At3g03150 – (thale cress) hypothetical protein, Arabidopsis thaliana

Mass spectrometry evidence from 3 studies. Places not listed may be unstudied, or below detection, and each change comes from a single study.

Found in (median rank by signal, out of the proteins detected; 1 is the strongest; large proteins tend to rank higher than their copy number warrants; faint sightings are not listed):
  whole plant	#5100 of 10000 (1 study)

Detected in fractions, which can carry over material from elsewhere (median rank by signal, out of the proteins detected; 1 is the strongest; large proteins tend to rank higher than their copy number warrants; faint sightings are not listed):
  leaf, endogenous peptides	#23 of 210 (1 study)

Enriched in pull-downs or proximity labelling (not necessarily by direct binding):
  streptavidin pull-downs of mitochondria from Arabidopsis thaliana root cell cultures | MTF BirA mitochondrial pull-down vs wild-type control pull-down | 6.3x (n=3)
  mRACE affinity purifications from Arabidopsis thaliana root cultures | mRACE pull-down of MTF-labelled mitochondria vs wild-type negative control, root cultures | 6.3x (n=3)